Sus scrofa AIF1 Allograft inflammatory factor 1

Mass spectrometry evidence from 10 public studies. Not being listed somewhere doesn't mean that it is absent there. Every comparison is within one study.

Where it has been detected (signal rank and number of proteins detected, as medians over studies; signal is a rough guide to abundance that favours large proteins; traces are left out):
- lung  rank 430 of 4600 (1 study)
- peripheral blood mononuclear cells  rank 780 of 2800 (1 study)
- airway leukocytes  rank 770 of 2400 (1 study)
- lung lower lobe  rank 1100 of 3200 (1 study)
- lung upper lobe  rank 1100 of 2900 (1 study)
- lung  rank 2000 of 6100 (1 study)
- liver  rank 2200 of 5600 (1 study)
- heart left ventricle  rank 2000 of 3500 (1 study)
- right atrium  rank 2500 of 5200 (1 study)
- left atrium  rank 2600 of 5200 (1 study)
- distal colon  rank 2100 of 3200 (1 study)
- right ventricle  rank 3100 of 5000 (1 study)
- left ventricle  rank 3200 of 5000 (1 study)
- endometrium  rank 3400 of 5100 (1 study)